## Dol-P-Man:Man(5)GlcNAc(2)-PP-Dol alpha-1,3-mannosyltransferase (ALG3), Saccharomyces cerevisiae

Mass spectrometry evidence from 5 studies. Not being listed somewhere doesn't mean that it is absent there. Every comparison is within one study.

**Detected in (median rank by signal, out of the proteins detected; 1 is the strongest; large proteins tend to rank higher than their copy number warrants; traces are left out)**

  cultured cells — no. 2900 of 4800 (2 studies, 2700 to 3100)

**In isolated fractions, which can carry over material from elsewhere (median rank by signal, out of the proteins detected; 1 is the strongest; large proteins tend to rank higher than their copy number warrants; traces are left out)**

  cultured cells, ER membranes, Elo3 immunoisolation — no. 400 of 2100 (1 study)
  cultured cells, ER membranes, Rtn1 immunoisolation — no. 480 of 2300 (1 study)

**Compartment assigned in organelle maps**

  endoplasmic reticulum — yeast cells

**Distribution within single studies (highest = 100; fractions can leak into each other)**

  fractions of cultured cells: ER membranes, Rtn1 immunoisolation 100, carbonate-washed membranes 20, crude membranes 9, whole 5

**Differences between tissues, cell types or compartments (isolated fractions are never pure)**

  Saccharomyces cerevisiae cells expressing Elo3 bait grown in SCD complete medium | Elo3-isolated ER membranes vs whole cell lysate | 24x higher (n=3)
  Saccharomyces cerevisiae cells expressing Rtn1 bait grown in SCD complete medium | Rtn1-isolated ER membranes vs whole cell lysate | 18x higher (n=3)